Aedes aegypti 5571775 Carboxypeptidase

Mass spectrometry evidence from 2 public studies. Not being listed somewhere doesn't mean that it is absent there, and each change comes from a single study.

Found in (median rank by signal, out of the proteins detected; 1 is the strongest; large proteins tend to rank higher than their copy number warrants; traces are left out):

  embryo (Aedes aegypti with Wolbachia pipientis): #240 of 1000 (1 study)
  testis (Aedes aegypti with Wolbachia pipientis): #370 of 2400 (1 study)
  Aag-2 cells: #520 of 1400 (1 study)
  Aag-2 cells (Aedes aegypti with Chikungunya virus): #750 of 1300 (1 study)